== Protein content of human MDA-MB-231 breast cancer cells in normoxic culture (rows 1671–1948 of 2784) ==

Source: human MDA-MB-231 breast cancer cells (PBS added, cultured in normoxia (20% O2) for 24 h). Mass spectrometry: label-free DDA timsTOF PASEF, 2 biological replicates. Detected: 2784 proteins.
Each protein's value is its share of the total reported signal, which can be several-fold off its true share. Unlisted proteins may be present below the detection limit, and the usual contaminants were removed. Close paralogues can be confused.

1671. CISD2 [Q8N5K1]  27 ppm
1672. OGFR [Q9NZT2]  26 ppm
1673. YBX3/YBX2 [P16989]  26 ppm
1674. ETFA [P13804]  26 ppm
1675. PPIG [Q13427]  26 ppm
1676. ABI1 [Q8IZP0]  26 ppm
1677. PWP1 [Q13610]  26 ppm
1678. PLPBP [O94903]  26 ppm
1679. ACOT1/ACOT2 [Q86TX2]  26 ppm
1680. TST [Q16762]  26 ppm
1681. WDR74 [Q6RFH5]  26 ppm
1682. GPHN [Q9NQX3]  26 ppm
1683. PDS5B [Q9NTI5]  26 ppm
1684. BLVRA [P53004]  26 ppm
1685. NCSTN [Q92542]  26 ppm, detected in 1 of 2
1686. RRP1 [P56182]  26 ppm
1687. UBE2L3/UBE2L5 [P68036]  26 ppm
1688. RRAS2 [P62070]  26 ppm
1689. CHCHD6 [Q9BRQ6]  26 ppm
1690. UFSP2 [Q9NUQ7]  26 ppm
1691. NPTN [Q9Y639]  26 ppm
1692. EDC4 [Q6P2E9]  26 ppm
1693. VRK1 [Q99986]  26 ppm
1694. EED [O75530]  26 ppm
1695. SLC38A1 [Q9H2H9]  26 ppm, detected in 1 of 2
1696. MTREX [P42285]  26 ppm, detected in 1 of 2
1697. ELP1 [O95163]  26 ppm
1698. PDXK [O00764]  26 ppm
1699. NCKAP1 [Q9Y2A7]  25 ppm
1700. PSAP [P07602]  25 ppm
1701. TMED4 [Q7Z7H5]  25 ppm
1702. IPO9 [Q96P70]  25 ppm
1703. RBMXL1 [Q96E39]  25 ppm
1704. SUN1 [O94901]  25 ppm, detected in 1 of 2
1705. TIMM13 [Q9Y5L4]  25 ppm
1706. CDK11B/CDK11A [P21127]  25 ppm
1707. UTP6 [Q9NYH9]  25 ppm
1708. CD55 [P08174]  25 ppm
1709. ARL3 [P36405]  25 ppm
1710. SDCBP [O00560]  25 ppm
1711. EXOSC7 [Q15024]  25 ppm
1712. ILVBL [A1L0T0]  25 ppm
1713. FAHD2A [Q96GK7]  25 ppm, detected in 1 of 2
1714. ACACA [Q13085]  25 ppm
1715. NOL11 [Q9H8H0]  25 ppm
1716. UNC13D [Q70J99]  25 ppm, detected in 1 of 2
1717. GOLIM4 [O00461]  25 ppm
1718. LSM12 [Q3MHD2]  25 ppm
1719. RRS1 [Q15050]  25 ppm
1720. NDUFA5 [Q16718]  25 ppm
1721. UBQLN4/UBQLN1 [Q9NRR5]  25 ppm
1722. FAM3C [Q92520]  25 ppm, detected in 1 of 2
1723. FAM136A [Q96C01]  25 ppm
1724. MAP2K1 [Q02750]  25 ppm
1725. THUMPD1 [Q9NXG2]  24 ppm
1726. MACF1 [Q9UPN3]  24 ppm
1727. OARD1 [Q9Y530]  24 ppm
1728. UQCC2 [Q9BRT2]  24 ppm
1729. TAPBP [O15533]  24 ppm, detected in 1 of 2
1730. KPNA3 [O00505]  24 ppm
1731. TRIP12 [Q14669]  24 ppm
1732. CHD1 [O14646]  24 ppm
1733. TMEM97 [Q5BJF2]  24 ppm, detected in 1 of 2
1734. FLOT1 [O75955]  24 ppm
1735. CAVIN3 [Q969G5]  24 ppm
1736. PIN4 [Q9Y237]  24 ppm
1737. AQR [O60306]  24 ppm
1738. PRKRA [O75569]  24 ppm
1739. GPX8 [Q8TED1]  24 ppm
1740. TM9SF1 [O15321]  24 ppm, detected in 1 of 2
1741. CD151 [P48509]  24 ppm, detected in 1 of 2
1742. MMGT1 [Q8N4V1]  24 ppm, detected in 1 of 2
1743. TMEM230 [Q96A57]  24 ppm
1744. MAP1LC3B2/MAP1LC3B [A6NCE7]  24 ppm
1745. PLIN2 [Q99541]  24 ppm, detected in 1 of 2
1746. EIF3K [Q9UBQ5]  24 ppm
1747. MRPL50 [Q8N5N7]  24 ppm
1748. NDUFC2 [O95298]  24 ppm, detected in 1 of 2
1749. IPO4 [Q8TEX9]  24 ppm
1750. SAE1 [Q9UBE0]  24 ppm
1751. ABCB10 [Q9NRK6]  24 ppm, detected in 1 of 2
1752. WDR6 [Q9NNW5]  24 ppm
1753. DHFR [P00374]  24 ppm
1754. SPRY4 [Q9C004]  24 ppm
1755. ARHGEF2 [Q92974]  24 ppm, detected in 1 of 2
1756. FRG1 [Q14331]  24 ppm
1757. ARL2 [P36404]  23 ppm
1758. YTHDC1 [Q96MU7]  23 ppm, detected in 1 of 2
1759. DAP3 [P51398]  23 ppm
1760. DNAJB1 [P25685]  23 ppm
1761. LUC7L [Q9NQ29]  23 ppm
1762. SUN2 [Q9UH99]  23 ppm, detected in 1 of 2
1763. TMX3 [Q96JJ7]  23 ppm
1764. PIGK [Q92643]  23 ppm
1765. SPTLC2 [O15270]  23 ppm
1766. MAOA [P21397]  23 ppm
1767. SLC7A1 [P30825]  23 ppm
1768. CTNNB1 [P35222]  23 ppm
1769. PLD3 [Q8IV08]  23 ppm
1770. KPNA1 [P52294]  23 ppm
1771. RDH14 [Q9HBH5]  23 ppm
1772. YTHDF3/YTHDF1 [Q7Z739]  23 ppm
1773. NRG3 [P56975]  23 ppm, detected in 1 of 2
1774. MIA3 [Q5JRA6]  23 ppm, detected in 1 of 2
1775. CTNND1 [O60716]  23 ppm, detected in 1 of 2
1776. UBE2V2 [Q15819]  23 ppm
1777. CEBPZ [Q03701]  23 ppm
1778. AFDN [P55196]  23 ppm
1779. DAG1 [Q14118]  23 ppm
1780. ZNF787 [Q6DD87]  23 ppm
1781. HIGD1A [Q9Y241]  23 ppm
1782. AK6 [Q9Y3D8]  23 ppm
1783. IMP4 [Q96G21]  23 ppm
1784. RAD23A [P54725]  23 ppm
1785. PPIL3 [Q9H2H8]  23 ppm, detected in 1 of 2
1786. DR1 [Q01658]  23 ppm
1787. NIPSNAP3A [Q9UFN0]  22 ppm
1788. GCLM [P48507]  22 ppm
1789. MBLAC2 [Q68D91]  22 ppm
1790. ADAM10 [O14672]  22 ppm
1791. FLOT2 [Q14254]  22 ppm
1792. MYLK [Q15746]  22 ppm
1793. KIF4A/KIF4B [O95239]  22 ppm
1794. MRPL45 [Q9BRJ2]  22 ppm
1795. MRPL55 [Q7Z7F7]  22 ppm
1796. SRP68 [Q9UHB9]  22 ppm, detected in 1 of 2
1797. MRPL48 [Q96GC5]  22 ppm
1798. CAPN1 [P07384]  22 ppm
1799. ESAM [Q96AP7]  22 ppm, detected in 1 of 2
1800. MRPS9 [P82933]  22 ppm, detected in 1 of 2
1801. DTYMK [P23919]  22 ppm
1802. NUFIP2 [Q7Z417]  22 ppm
1803. PNO1 [Q9NRX1]  22 ppm, detected in 1 of 2
1804. COPZ1 [P61923]  22 ppm
1805. PPHLN1 [Q8NEY8]  22 ppm
1806. ENG [P17813]  22 ppm
1807. PAM16 [Q9Y3D7]  22 ppm, detected in 1 of 2
1808. SNX1 [Q13596]  22 ppm
1809. BCAT1 [P54687]  22 ppm
1810. MRPS18A [Q9NVS2]  22 ppm
1811. KPNA4 [O00629]  22 ppm
1812. DPP9 [Q86TI2]  22 ppm, detected in 1 of 2
1813. ALG2 [Q9H553]  22 ppm, detected in 1 of 2
1814. ACAD8 [Q9UKU7]  22 ppm
1815. DPY30 [Q9C005]  22 ppm
1816. CRTAP [O75718]  22 ppm
1817. KDM1A [O60341]  21 ppm
1818. TTLL12 [Q14166]  21 ppm
1819. TACO1 [Q9BSH4]  21 ppm
1820. YIPF5 [Q969M3]  21 ppm, detected in 1 of 2
1821. GLB1 [P16278]  21 ppm
1822. DBNL [Q9UJU6]  21 ppm
1823. KIF14 [Q15058]  21 ppm
1824. MRPS2 [Q9Y399]  21 ppm
1825. PPP2R5D [Q14738]  21 ppm
1826. PPP1R2/PPP1R2B [P41236]  21 ppm, detected in 1 of 2
1827. RSF1 [Q96T23]  21 ppm
1828. FAR1 [Q8WVX9]  21 ppm, detected in 1 of 2
1829. SLC25A10 [Q9UBX3]  21 ppm
1830. PRPSAP1 [Q14558]  21 ppm
1831. SEL1L [Q9UBV2]  21 ppm
1832. CDKAL1 [Q5VV42]  21 ppm
1833. CCDC12 [Q8WUD4]  21 ppm
1834. GMDS [O60547]  21 ppm
1835. MRPL3 [P09001]  21 ppm, detected in 1 of 2
1836. PWP2 [Q15269]  21 ppm
1837. MRPS18B [Q9Y676]  21 ppm
1838. CLGN [O14967]  21 ppm
1839. STOM [P27105]  21 ppm
1840. SCAMP4 [Q969E2]  21 ppm, detected in 1 of 2
1841. CSNK1A1 [P48729]  21 ppm
1842. GCSH [P23434]  21 ppm
1843. IFT25 [Q9Y547]  21 ppm
1844. ATL2 [Q8NHH9]  20 ppm, detected in 1 of 2
1845. CHERP [Q8IWX8]  20 ppm
1846. PPME1 [Q9Y570]  20 ppm
1847. CHRAC1 [Q9NRG0]  20 ppm
1848. TYMS [P04818]  20 ppm
1849. SUMO3 [P55854]  20 ppm
1850. MRPS16 [Q9Y3D3]  20 ppm, detected in 1 of 2
1851. MRPS30 [Q9NP92]  20 ppm
1852. ABCF2 [Q9UG63]  20 ppm
1853. CTSB [P07858]  20 ppm
1854. HEXIM1 [O94992]  20 ppm
1855. NDUFS5 [O43920]  20 ppm, detected in 1 of 2
1856. HIBADH [P31937]  20 ppm
1857. ATE1 [O95260]  20 ppm, detected in 1 of 2
1858. MOB1A/MOB1B [Q9H8S9]  20 ppm
1859. ACAD9 [Q9H845]  20 ppm, detected in 1 of 2
1860. MRPL41 [Q8IXM3]  20 ppm
1861. MAN2A1 [Q16706]  20 ppm, detected in 1 of 2
1862. MMP1 [P03956]  20 ppm
1863. UCK2 [Q9BZX2]  20 ppm
1864. FARSA [Q9Y285]  20 ppm
1865. GTF2I [P78347]  20 ppm
1866. LSM6 [P62312]  20 ppm
1867. CHMP4A [Q9BY43]  20 ppm, detected in 1 of 2
1868. PRP4K [Q13523]  19 ppm
1869. STX6 [O43752]  19 ppm
1870. TIMM21 [Q9BVV7]  19 ppm, detected in 1 of 2
1871. ARL8A [Q96BM9]  19 ppm, detected in 1 of 2
1872. MRPL16 [Q9NX20]  19 ppm
1873. NLN [Q9BYT8]  19 ppm
1874. ERGIC3 [Q9Y282]  19 ppm, detected in 1 of 2
1875. EXOSC10 [Q01780]  19 ppm
1876. SCP2 [P22307]  19 ppm
1877. DYNLL2 [Q96FJ2]  19 ppm
1878. MRPS27 [Q92552]  19 ppm
1879. MRPL44 [Q9H9J2]  19 ppm
1880. SF3B4 [Q15427]  19 ppm
1881. SHMT1 [P34896]  19 ppm
1882. TMEM165 [Q9HC07]  19 ppm
1883. FAF1 [Q9UNN5]  19 ppm
1884. TIMM44 [O43615]  19 ppm, detected in 1 of 2
1885. PPIL4 [Q8WUA2]  19 ppm
1886. ENOPH1 [Q9UHY7]  19 ppm
1887. BDH1 [Q02338]  19 ppm
1888. LSM2 [Q9Y333]  19 ppm
1889. GNB4 [Q9HAV0]  19 ppm
1890. CIAO2B [Q9Y3D0]  19 ppm
1891. TXLNA [P40222]  19 ppm
1892. FDX1 [P10109]  19 ppm, detected in 1 of 2
1893. TMOD3 [Q9NYL9]  19 ppm
1894. AHCYL1/AHCYL2 [O43865]  19 ppm
1895. SERPINB8 [P50452]  19 ppm
1896. ALDH1B1 [P30837]  19 ppm
1897. STX4 [Q12846]  19 ppm, detected in 1 of 2
1898. CTCF [P49711]  19 ppm
1899. WFS1 [O76024]  19 ppm, detected in 1 of 2
1900. ACADVL [P49748]  19 ppm
1901. SF3B6 [Q9Y3B4]  19 ppm
1902. NCBP2 [P52298]  19 ppm
1903. SGPL1 [O95470]  18 ppm
1904. NDRG3 [Q9UGV2]  18 ppm, detected in 1 of 2
1905. NUDT19 [A8MXV4]  18 ppm
1906. GFM1 [Q96RP9]  18 ppm
1907. CA13 [Q8N1Q1]  18 ppm
1908. PMPCB [O75439]  18 ppm
1909. RING1 [Q06587]  18 ppm
1910. NRP1 [O14786]  18 ppm
1911. DYSF [O75923]  18 ppm, detected in 1 of 2
1912. SERINC1 [Q9NRX5]  18 ppm
1913. MTCH1 [Q9NZJ7]  18 ppm, detected in 1 of 2
1914. GDI1 [P31150]  18 ppm
1915. OGT [O15294]  18 ppm
1916. NHLRC2 [Q8NBF2]  18 ppm
1917. CAP2 [P40123]  18 ppm
1918. DHODH [Q02127]  18 ppm, detected in 1 of 2
1919. RAB27A [P51159]  18 ppm
1920. SNX3 [O60493]  18 ppm
1921. OGA [O60502]  18 ppm
1922. GHDC [Q8N2G8]  18 ppm, detected in 1 of 2
1923. BDH2 [Q9BUT1]  18 ppm
1924. POGLUT3 [Q7Z4H8]  18 ppm
1925. SMIM20 [Q8N5G0]  18 ppm, detected in 1 of 2
1926. FAH [P16930]  18 ppm
1927. TP53RK [Q96S44]  18 ppm
1928. TRMT5 [Q32P41]  18 ppm
1929. POGZ [Q7Z3K3]  18 ppm
1930. RFT1 [Q96AA3]  18 ppm, detected in 1 of 2
1931. MIX23 [Q4VC31]  18 ppm
1932. PSMG2 [Q969U7]  18 ppm
1933. RPS19BP1 [Q86WX3]  18 ppm, detected in 1 of 2
1934. TTC1 [Q99614]  17 ppm
1935. STRN3 [Q13033]  17 ppm
1936. EBP [Q15125]  17 ppm, detected in 1 of 2
1937. PRNP [P04156]  17 ppm
1938. TRAPPC3 [O43617]  17 ppm
1939. UBE2S [Q16763]  17 ppm
1940. MRPL24 [Q96A35]  17 ppm
1941. STK4 [Q13043]  17 ppm
1942. PPIH [O43447]  17 ppm
1943. CHMP6 [Q96FZ7]  17 ppm
1944. RBPJ [Q06330]  17 ppm, detected in 1 of 2
1945. HEBP1 [Q9NRV9]  17 ppm
1946. ZC3H18 [Q86VM9]  17 ppm
1947. PVR [P15151]  17 ppm
1948. GATD3 [P0DPI2]  17 ppm, detected in 1 of 2